DYnein Light chain (Tctex type) (dylt-1), Caenorhabditis elegans

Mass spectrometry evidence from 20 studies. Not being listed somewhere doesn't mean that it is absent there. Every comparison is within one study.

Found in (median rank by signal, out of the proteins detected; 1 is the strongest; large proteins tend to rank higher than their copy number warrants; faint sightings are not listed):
whole worm; rank 390 of 1400 (1 study)
whole animal; rank 1300 of 5000 (3 studies, 1200 to 2600)
whole body; rank 1900 of 5100 (4 studies, 1400 to 2200)
gonad; rank 1400 of 2500 (1 study)
whole organism; rank 1900 of 4500 (5 studies, 1000 to 3200)
intestine; rank 1400 of 2100 (1 study)
young adult; rank 2200 of 5400 (1 study)
adult worm; rank 1300 of 1900 (1 study)
larva; rank 1800 of 3300 (1 study)
dauer larva; rank 1700 of 3100 (1 study)

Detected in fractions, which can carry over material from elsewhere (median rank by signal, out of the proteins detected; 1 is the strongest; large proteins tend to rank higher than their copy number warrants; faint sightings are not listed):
whole animal, insoluble fraction; rank 1100 of 3900 (1 study)

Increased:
added Sip1 vs no added chaperone [insoluble fraction of lysate from non-synchronized hsp-17 deletion Caenorhabditis elegans heated at 37 °C]: 2.4x (n=4)

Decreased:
adult day 10 vs adult day 1 [single whole adult Caenorhabditis elegans worms]: 4.2x (n=10)
adult day 5 vs adult day 1 [single whole adult Caenorhabditis elegans worms]: 1.6x (n=11)
adult day 10 vs adult day 5 [single whole adult Caenorhabditis elegans worms]: 2x (n=10)
daf-2(e1370) vs wild type, both at day 15 of adulthood [whole adult C. elegans worms]: 2x (n=4)

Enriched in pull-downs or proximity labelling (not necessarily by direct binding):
SUTU-7::TurboID pull-down vs rab-3 promoter TurboID control pull-down [streptavidin pull-downs from whole-worm lysates of Caenorhabditis elegans]: 4.1x (n=3)